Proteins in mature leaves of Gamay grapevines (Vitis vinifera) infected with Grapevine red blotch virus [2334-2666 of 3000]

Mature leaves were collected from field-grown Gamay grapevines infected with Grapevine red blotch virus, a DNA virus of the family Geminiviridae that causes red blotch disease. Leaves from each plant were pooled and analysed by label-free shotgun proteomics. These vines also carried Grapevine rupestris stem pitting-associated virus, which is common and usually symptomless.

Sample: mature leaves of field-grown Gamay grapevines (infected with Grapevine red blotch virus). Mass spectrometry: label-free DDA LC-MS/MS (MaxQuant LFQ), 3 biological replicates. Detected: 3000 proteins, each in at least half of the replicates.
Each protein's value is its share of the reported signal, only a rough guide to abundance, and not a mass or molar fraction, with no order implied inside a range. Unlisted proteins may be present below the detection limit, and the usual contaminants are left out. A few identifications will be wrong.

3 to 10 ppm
- A1Y2Z2 (GDP-D-mannose pyrophosphorylase)
- CHIT1B (Basic endochitinase)
- COQ6 (Ubiquinone biosynthesis monooxygenase COQ6, mitochondrial)
- F3'H (Flavonoid-3-hydroxylase)
- grip32 (Putative ripening-related protein)
- HT7 (Hexose transporter 7)
- I2E7N9 (Carotenoid cleavage dioxygenase 1)
- PIP1a (Plasma membrane aquaporin)
- ssuB (Uncharacterized protein)
- Trxh3 (Thioredoxin)
- VITISV_002168 (Peptidylprolyl isomerase)
- VITISV_004233 (DUF4408 domain-containing protein)
- VITISV_004569 (Uncharacterized protein)
- VITISV_005641 (DnaJ protein-like)
- VITISV_006709 (Retrovirus-related Pol polyprotein from transposon TNT 1-94-like beta-barrel domain-containing protein)
- VITISV_007742 (Uncharacterized protein)
- VITISV_008657 (Uncharacterized protein)
- VITISV_009566 (Uncharacterized protein)
- VITISV_010074 (NADH dehydrogenase [ubiquinone] 1 alpha subcomplex assembly factor 3)
- VITISV_014258 (RING-type E3 ubiquitin transferase)
- VITISV_014971 (EF-hand domain-containing protein)
- VITISV_015143 (Uncharacterized protein)
- VITISV_015564 (NTF2 domain-containing protein)
- VITISV_018341 (Uncharacterized protein)
- VITISV_018882 (60S ribosomal protein L13)
- VITISV_018915 (Succinate dehydrogenase assembly factor 4, mitochondrial)
- VITISV_019851 (MPN domain-containing protein)
- VITISV_020873 (Inositol-1-monophosphatase)
- VITISV_021939 (26S proteasome non-ATPase regulatory subunit 1 homolog)
- VITISV_023631 (5'-deoxynucleotidase)
- VITISV_024224 (Retrotransposon gag domain-containing protein)
- VITISV_024553 (Integrase catalytic domain-containing protein)
- VITISV_026200 (Phosphoglycerate mutase-like protein 1)
- VITISV_027042 (Uncharacterized protein)
- VITISV_027716 (Ras-related protein RABC1)
- VITISV_027762 (glycerophosphodiester phosphodiesterase)
- VITISV_029324 (NADP-dependent oxidoreductase domain-containing protein)
- VITISV_030012 (Uncharacterized protein)
- VITISV_030762 (GTPase Der)
- VITISV_030803 (non-specific serine/threonine protein kinase)
- VITISV_031706 (C2 domain-containing protein)
- VITISV_033286 (WIT1/2 N-terminal helical bundle domain-containing protein)
- VITISV_033728 (GOST seven transmembrane domain-containing protein)
- VITISV_034773 (isoleucine--tRNA ligase)
- VITISV_035942 (peptidylprolyl isomerase)
- VITISV_037700 (N-acetyltransferase domain-containing protein)
- VITISV_037734 (RRM domain-containing protein)
- VITISV_038240 (3-ketoacyl-CoA synthase)
- VITISV_038844 (Nop domain-containing protein)
- VITISV_039337 (Protein SPA, chloroplastic)
- VITISV_039839 (ABC-type xenobiotic transporter)
- VITISV_041912 (Vacuolar protein sorting-associated protein 35)
- VITISV_042376 (Ribosomal protein L3)
- VITISV_043311 (MIF4G domain-containing protein)
- VITISV_043709 (non-specific serine/threonine protein kinase)
- VIT_00s0207g00270 (Thioredoxin-like protein HCF164, chloroplastic)
- VIT_00s0211g00080 (Serine hydroxymethyltransferase-like domain-containing protein)
- VIT_00s0220g00090 (Mitochondrial proton/calcium exchanger protein)
- VIT_00s0220g00180 (beta-N-acetylhexosaminidase)
- VIT_00s0227g00170 (t-SNARE coiled-coil homology domain-containing protein)
- VIT_00s0231g00040 (RIN4 pathogenic type III effector avirulence factor Avr cleavage site domain-containing protein)
- VIT_00s0252g00050 (Uncharacterized protein)
- VIT_00s0259g00120 (Oligopeptide transporter 3)
- VIT_00s0283g00030 (Calnexin-like 1)
- VIT_00s0386g00020 (Cytochrome c oxidase subunit 6a, mitochondrial)
- VIT_00s0533g00040 (Uncharacterized protein)
- VIT_00s0558g00020 (Protein CROWDED NUCLEI 4)
- VIT_00s1231g00010 (Serine-tRNA synthetase type1 N-terminal domain-containing protein)
- VIT_00s1343g00010 (Phosphoribosylglycinamide formyltransferase, chloroplastic)
- VIT_00s1349g00010 (Cellulose synthase-like protein E6)
- VIT_00s1364g00010 (Isochorismatase-like domain-containing protein)
- VIT_01s0010g02370 (Signal recognition particle subunit SRP72)
- VIT_01s0010g02670 (3-oxoacyl-[acyl-carrier-protein] reductase)
- VIT_01s0011g00250 (Probable 6-phosphogluconolactonase)
- VIT_01s0011g01370 (Thioredoxin domain-containing protein)
- VIT_01s0011g01650 (Peptidylprolyl isomerase)
- VIT_01s0011g02000 (Carboxypeptidase)
- VIT_01s0011g02720 (Uncharacterized protein)
- VIT_01s0011g05360 (HMG-Y-related protein A)
- VIT_01s0011g05450 (Protein plant cadmium resistance 2)
- VIT_01s0011g05730 (Uncharacterized protein)
- VIT_01s0011g06290 (acid phosphatase)
- VIT_01s0011g06340 (IAA-alanine resistance protein 1)
- VIT_01s0026g00750 (AD domain-containing protein)
- VIT_01s0026g01080 (Serine/threonine-protein phosphatase)
- VIT_01s0026g01470 (Glycine-rich protein)
- VIT_01s0137g00250 (T-complex protein 1 subunit epsilon)
- VIT_01s0146g00060 (Glucose-6-phosphate 1-dehydrogenase)
- VIT_01s0150g00160 (Cytochrome b-c1 complex subunit Rieske, mitochondrial)
- VIT_01s0244g00170 (Light-regulated protein)
- VIT_02s0012g01860 (RRM domain-containing protein)
- VIT_02s0012g02530 (phosphomevalonate kinase)
- VIT_02s0025g00100 (Beta-adaptin-like protein)
- VIT_02s0025g00280 (Histidine kinase/HSP90-like ATPase domain-containing protein)
- VIT_02s0025g01260 (NAD-dependent epimerase/dehydratase domain-containing protein)
- VIT_02s0025g02340 (UBX domain-containing protein)
- VIT_02s0025g02440 (Uncharacterized protein)
- VIT_02s0025g03100 (mannitol dehydrogenase)
- VIT_02s0025g03150 (Nucleoporin autopeptidase)
- VIT_02s0025g03430 (GMP synthase [glutamine-hydrolyzing])
- VIT_02s0025g03470 (tyrosine--tRNA ligase)
- VIT_02s0025g03660 (Uncharacterized protein)
- VIT_02s0025g04310 (Thaumatin-like protein)
- VIT_02s0025g04610 (Uncharacterized protein)
- VIT_02s0025g04840 (Nudix hydrolase domain-containing protein)
- VIT_02s0033g00320 (CobW C-terminal domain-containing protein)
- VIT_02s0154g00480 (23.6 kDa heat shock protein, mitochondrial)
- VIT_02s0154g00550 (J domain-containing protein)
- VIT_03s0017g01640 (cysteine--tRNA ligase)
- VIT_03s0038g00750 (Ubiquitin fusion degradation protein 1-like)
- VIT_03s0038g02130 (Uncharacterized protein)
- VIT_03s0038g02590 (PCI domain-containing protein)
- VIT_03s0038g03270 (non-specific serine/threonine protein kinase)
- VIT_03s0038g03680 (Ubiquitin domain-containing protein DSK2b)
- VIT_03s0038g04360 (MPN domain-containing protein)
- VIT_03s0063g01340 (Fe2OG dioxygenase domain-containing protein)
- VIT_03s0063g02040 (ResB-like domain-containing protein)
- VIT_03s0088g00380 (Tubulin alpha chain)
- VIT_03s0091g00160 (Basic secretory protease)
- VIT_03s0091g00240 (Alpha-L-fucosidase 2)
- VIT_03s0097g00590 (Mitochondrial import receptor subunit TOM40-1)
- VIT_03s0097g00600 (PB1 domain-containing protein)
- VIT_03s0110g00350 (Tetraketide alpha-pyrone reductase 1)
- VIT_03s0180g00050 (DNA-directed RNA polymerase RpoA/D/Rpb3-type domain-containing protein)
- VIT_03s0180g00140 (Sialate O-acetylesterase domain-containing protein)
- VIT_04s0008g00830 (NADH:ubiquinone oxidoreductase-like 20kDa subunit domain-containing protein)
- VIT_04s0008g00910 (histone deacetylase)
- VIT_04s0008g03320 (RCC1-like domain-containing protein)
- VIT_04s0008g05180 (Uncharacterized protein)
- VIT_04s0008g05920 (Golgi SNAP receptor complex member 1)
- VIT_04s0008g06470 (cysteine--tRNA ligase)
- VIT_04s0008g07110 (Peptidase A1 domain-containing protein)
- VIT_04s0023g00080 (Protein LUTEIN DEFICIENT 5, chloroplastic)
- VIT_04s0023g00290 (ABC transporter domain-containing protein)
- VIT_04s0023g00760 (Biotin carboxyl carrier protein of acetyl-CoA carboxylase)
- VIT_04s0023g00870 (Prokaryotic-type class I peptide chain release factors domain-containing protein)
- VIT_04s0023g01320 (NAD(P)H dehydrogenase (quinone))
- VIT_04s0023g01820 (ADP-ribosylation factor-like protein 2)
- VIT_04s0023g02630 (D-2-hydroxyglutarate dehydrogenase)
- VIT_04s0023g02990 (Protein chaperone-like protein of POR1, chloroplastic)
- VIT_04s0023g03520 (Cold shock domain-containing protein 3)
- VIT_04s0043g00870 (Uncharacterized protein)
- VIT_04s0159g00050 (Thiaminase-2/PQQC domain-containing protein)
- VIT_05s0020g00750 (t-SNARE coiled-coil homology domain-containing protein)
- VIT_05s0020g02990 (40S ribosomal protein S16)
- VIT_05s0020g03440 (Photosystem II D1 processing protein PSB27-H2, chloroplastic)
- VIT_05s0020g03500 (Prefoldin subunit 2)
- VIT_05s0020g05060 (Cellulose synthase-like protein G2)
- VIT_05s0029g01370 (UBA domain-containing protein)
- VIT_05s0051g00410 (Hydroxyethylthiazole kinase)
- VIT_05s0077g00820 (DUF7906 domain-containing protein)
- VIT_05s0077g01990 (soluble epoxide hydrolase)
- VIT_05s0077g02070 (Large ribosomal subunit protein uL15/eL18 domain-containing protein)
- VIT_05s0077g02080 (Dihydrolipoamide acetyltransferase component of pyruvate dehydrogenase complex)
- VIT_05s0094g00930 (HotDog ACOT-type domain-containing protein)
- VIT_05s0094g01620 (tRNA-binding domain-containing protein)
- VIT_05s0102g00730 (Protein YIF1B)
- VIT_06s0004g00140 (Glucosidase 2 subunit beta)
- VIT_06s0004g00610 (Rieske domain-containing protein)
- VIT_06s0004g00750 (Acyl-activating enzyme 18, peroxisomal)
- VIT_06s0004g02840 (60S ribosomal protein L12)
- VIT_06s0004g03100 (MLO-like protein)
- VIT_06s0004g03250 (Thioredoxin domain-containing protein)
- VIT_06s0004g03640 (Enoyl-[acyl-carrier-protein] reductase, mitochondrial)
- VIT_06s0004g04570 (Actin)
- VIT_06s0004g05730 (Uncharacterized protein)
- VIT_06s0004g05920 (Proliferating cell nuclear antigen)
- VIT_06s0004g06040 (Major facilitator superfamily (MFS) profile domain-containing protein)
- VIT_06s0004g06340 (NAD(P)H dehydrogenase (quinone))
- VIT_06s0004g08180 (Eukaryotic translation initiation factor 2 subunit beta)
- VIT_06s0004g08360 (NAD(P)H-quinone oxidoreductase subunit N, chloroplastic)
- VIT_06s0009g00260 (Serine/threonine-protein phosphatase)
- VIT_06s0009g03810 (Nuclear cap-binding protein subunit 1)
- VIT_06s0061g01240 (C2H2-type domain-containing protein)
- VIT_06s0080g00160 (Protein suppressor of K(+) transport growth defect 1)
- VIT_06s0080g00560 (N-carbamoylputrescine amidase)
- VIT_07s0005g00210 (Thiamine pyrophosphokinase)
- VIT_07s0005g01810 (Agenet domain-containing protein)
- VIT_07s0005g02130 (Protein TolB)
- VIT_07s0005g02400 (Coenzyme Q-binding protein COQ10 START domain-containing protein)
- VIT_07s0005g03660 (NECAP PHear domain-containing protein)
- VIT_07s0031g00460 (Nicotinate phosphoribosyltransferase)
- VIT_07s0104g00970 (Histone H2A)
- VIT_07s0129g01040 (P-type ATPase A domain-containing protein)
- VIT_07s0130g00480 (Protein fatty acid export 2, chloroplastic)
- VIT_07s0141g00310 (Phosphoribulokinase/uridine kinase domain-containing protein)
- VIT_07s0151g00500 (non-specific serine/threonine protein kinase)
- VIT_08s0007g01660 (Protein SSUH2-like)
- VIT_08s0007g04400 (RNA helicase)
- VIT_08s0007g04520 (Nicotinate N-methyltransferase 1)
- VIT_08s0007g05370 (Strictosidine synthase conserved region domain-containing protein)
- VIT_08s0007g06830 (Uncharacterized protein)
- VIT_08s0007g07520 (Ketoreductase domain-containing protein)
- VIT_08s0007g08050 (C-terminal processing peptidase)
- VIT_08s0007g08110 (1-acylglycerol-3-phosphate O-acyltransferase)
- VIT_08s0032g00530 (UBA domain-containing protein)
- VIT_08s0040g01150 (Protein groES)
- VIT_08s0040g02130 (t-SNARE coiled-coil homology domain-containing protein)
- VIT_08s0040g02490 (Ras-related protein RABE1c)
- VIT_08s0040g02630 (Large ribosomal subunit protein uL23 N-terminal domain-containing protein)
- VIT_08s0040g03300 (Histone H2A)
- VIT_08s0056g00560 (Protein RETICULATA-related 3, chloroplastic)
- VIT_08s0056g01170 (RanBP2-type domain-containing protein)
- VIT_08s0058g00270 (Importin N-terminal domain-containing protein)
- VIT_08s0058g00370 (GYF domain-containing protein)
- VIT_08s0105g00460 (Acyl-coenzyme A oxidase 4, peroxisomal)
- VIT_09s0002g00970 (40S ribosomal protein S29)
- VIT_09s0002g01640 (G-patch domain-containing protein)
- VIT_09s0002g02100 (RNA helicase)
- VIT_09s0002g02140 (Transmembrane 9 superfamily member)
- VIT_09s0002g02310 (Metallo-beta-lactamase domain-containing protein)
- VIT_09s0002g02600 (ESCRT-related protein CHMP1A)
- VIT_09s0002g02630 (Peptidase M20 dimerisation domain-containing protein)
- VIT_09s0002g03450 (TauD/TfdA-like domain-containing protein)
- VIT_09s0002g04600 (Ras-related protein RHN1)
- VIT_09s0018g01180 (Uncharacterized protein)
- VIT_09s0054g00930 (7-dehydrocholesterol reductase)
- VIT_09s0054g01410 (Terpene cyclase/mutase family member)
- VIT_10s0003g01060 (Uncharacterized protein)
- VIT_10s0003g01680 (alpha,alpha-trehalose-phosphate synthase (UDP-forming))
- VIT_10s0003g01940 (non-specific serine/threonine protein kinase)
- VIT_10s0003g02060 (Protein kinase domain-containing protein)
- VIT_10s0003g03870 (Ornithine aminotransferase)
- VIT_10s0003g04360 (DNA damage-binding protein 1)
- VIT_10s0003g05420 (FAD-binding PCMH-type domain-containing protein)
- VIT_10s0042g00140 (Dihydroorotate dehydrogenase (quinone), mitochondrial)
- VIT_10s0042g00800 (26S proteasome non-ATPase regulatory subunit 1 homolog)
- VIT_10s0092g00050 (Large ribosomal subunit protein bL17c)
- VIT_11s0016g02300 (Ectonucleotide pyrophosphatase/phosphodiesterase family member 3)
- VIT_11s0016g03010 (glutamate carboxypeptidase II)
- VIT_11s0016g04190 (Cell wall hydroxyproline-rich glycoprotein)
- VIT_11s0016g05820 (Uncharacterized protein)
- VIT_11s0052g01380 (Calmodulin-binding protein 60 B)
- VIT_11s0065g00140 (non-specific serine/threonine protein kinase)
- VIT_12s0028g00930 (glutathione transferase)
- VIT_12s0028g01750 (LysM domain-containing protein)
- VIT_12s0028g03180 (Single-stranded DNA binding protein Ssb-like OB fold domain-containing protein)
- VIT_12s0028g03370 (Tryptophan--tRNA ligase, cytoplasmic)
- VIT_12s0035g00240 (MORF/ORRM1/DAG-like MORF domain-containing protein)
- VIT_12s0035g01210 (Cytochrome c domain-containing protein)
- VIT_12s0035g01740 (dynamin GTPase)
- VIT_12s0035g01920 (Methionine S-methyltransferase)
- VIT_12s0055g00180 (Glycosyltransferase)
- VIT_12s0055g00780 (Vacuolar protein sorting-associated protein 20-like 2)
- VIT_12s0055g01130 (Protein phosphatase)
- VIT_12s0059g00610 (NEDD8-activating enzyme E1 regulatory subunit)
- VIT_12s0059g02370 (Protein translation factor SUI1-like 1)
- VIT_12s0134g00460 (Ig-like domain-containing protein)
- VIT_12s0178g00200 (Actin-101)
- VIT_13s0019g00090 (DUF674 domain-containing protein)
- VIT_13s0064g01240 (60S ribosomal protein L31)
- VIT_13s0064g01450 (Thioredoxin-like protein Clot)
- VIT_13s0067g01510 (Bacterial surface antigen (D15) domain-containing protein)
- VIT_13s0067g03850 (Uncharacterized protein)
- VIT_13s0106g00380 (Phosphoacetylglucosamine mutase)
- VIT_13s0147g00060 (40S ribosomal protein S25)
- VIT_13s0156g00120 (EF-hand domain-containing protein)
- VIT_13s0175g00100 (SUN domain-containing protein)
- VIT_14s0030g00450 (Histone H2A)
- VIT_14s0030g00740 (Acyl carrier protein)
- VIT_14s0030g01520 (Cysteine synthase)
- VIT_14s0030g01610 (CMP/dCMP-type deaminase domain-containing protein)
- VIT_14s0030g01910 (PITH domain-containing protein)
- VIT_14s0030g02190 (AAA+ ATPase domain-containing protein)
- VIT_14s0066g00400 (Chalcone isomerase domain-containing protein)
- VIT_14s0066g01070 (Peptide deformylase)
- VIT_14s0066g01130 (UspA domain-containing protein)
- VIT_14s0066g01550 (aldehyde dehydrogenase (NAD(+)))
- VIT_14s0066g02250 (Protein kinase domain-containing protein)
- VIT_14s0068g00910 (Phosphoribosyl-AMP cyclohydrolase domain-containing protein)
- VIT_14s0068g01110 (Alpha-mannosidase)
- VIT_14s0068g01990 (Plant/MOJ10-14 protein)
- VIT_14s0081g00440 (K Homology domain-containing protein)
- VIT_14s0108g01040 (K Homology domain-containing protein)
- VIT_14s0128g00100 (FAM86 N-terminal domain-containing protein)
- VIT_14s0128g00380 (Protein YIPF)
- VIT_14s0171g00090 (Uridine kinase)
- VIT_15s0024g00650 (Upstream activation factor subunit spp27)
- VIT_15s0024g00660 (GPI inositol-deacylase)
- VIT_15s0024g00700 (Lysine--tRNA ligase)
- VIT_15s0024g01460 (AAA+ ATPase domain-containing protein)
- VIT_15s0046g02200 (Exocyst complex component SEC10b)
- VIT_15s0046g03200 (RNA helicase)
- VIT_15s0048g01710 (Enoyl reductase (ER) domain-containing protein)
- VIT_15s0048g01980 (PCI domain-containing protein)
- VIT_16s0022g00830 (21 kDa protein)
- VIT_16s0022g00980 (UMP-CMP kinase)
- VIT_16s0039g00900 (Cytochrome P450 89A2)
- VIT_16s0039g01030 (Probable glucan 1,3-alpha-glucosidase)
- VIT_16s0039g01610 (V-type proton ATPase subunit H)
- VIT_16s0039g02120 (Zinc finger CHCC-type domain-containing protein)
- VIT_16s0050g01430 (Protein SAR DEFICIENT 4)
- VIT_16s0050g01770 (Late embryogenesis abundant protein)
- VIT_16s0098g00280 (Uncharacterized protein)
- VIT_16s0098g00290 (glutamate synthase (NADH))
- VIT_16s0098g00970 (Uncharacterized protein)
- VIT_16s0098g01180 (NADP-dependent oxidoreductase domain-containing protein)
- VIT_16s0098g01270 (Vacuolar protein sorting-associated protein 26A)
- VIT_17s0000g00110 (Rubredoxin-like domain-containing protein)
- VIT_17s0000g00610 (E2 ubiquitin-conjugating enzyme)
- VIT_17s0000g01150 (J domain-containing protein)
- VIT_17s0000g05550 (Protein NRT1/ PTR family 2.11)
- VIT_17s0000g06180 (AB hydrolase-1 domain-containing protein)
- VIT_17s0000g07070 (Glycosyltransferase N-terminal domain-containing protein)
- VIT_17s0000g07310 (phosphoserine phosphatase)
- VIT_17s0000g07450 (glycerophosphodiester phosphodiesterase)
- VIT_17s0000g08220 (Uncharacterized protein)
- VIT_17s0000g09110 (60S ribosomal protein L27a-3)
- VIT_18s0001g00090 (Uncharacterized protein)
- VIT_18s0001g01270 (Methyltransferase PMT26)
- VIT_18s0001g03590 (histidine--tRNA ligase)
- VIT_18s0001g03910 (Nitrate reductase)
- VIT_18s0001g04860 (Bifunctional aspartate aminotransferase and glutamate/aspartate-prephenate aminotransferase)
- VIT_18s0001g05270 (Endoplasmic reticulum-Golgi intermediate compartment protein 3)
- VIT_18s0001g06290 (40S ribosomal protein S6)
- VIT_18s0001g09150 (Calcium-transporting ATPase)
- VIT_18s0001g09910 (beta-aspartyl-peptidase)
- VIT_18s0001g11630 (Allene oxide synthase 1, chloroplastic)
- VIT_18s0001g12690 (NmrA-like domain-containing protein)
- VIT_18s0001g13870 (DUF4005 domain-containing protein)
- VIT_18s0001g14310 (Naringenin,2-oxoglutarate 3-dioxygenase)
- VIT_18s0041g00730 (eRF1/Pelota-like N-terminal domain-containing protein)
- VIT_18s0072g00780 (ubiquitinyl hydrolase 1)
- VIT_18s0072g01170 (C2 domain-containing protein)
- VIT_18s0089g00350 (dynamin GTPase)
- VIT_18s0117g00150 (RRM domain-containing protein)
- VIT_18s0122g00430 (Chlorophyll a-b binding protein, chloroplastic)
- VIT_19s0014g04730 (Uncharacterized protein)
- VIT_19s0014g04860 (ATP synthase subunit g, mitochondrial)
- VIT_19s0085g00500 (2,4-dienoyl-CoA reductase [(3E)-enoyl-CoA-producing])
- VIT_19s0085g00600 (Glyceraldehyde-3-phosphate dehydrogenase)
- VIT_19s0090g01190 (GrpE protein homolog)
- VIT_19s0090g01610 (C2 domain-containing protein)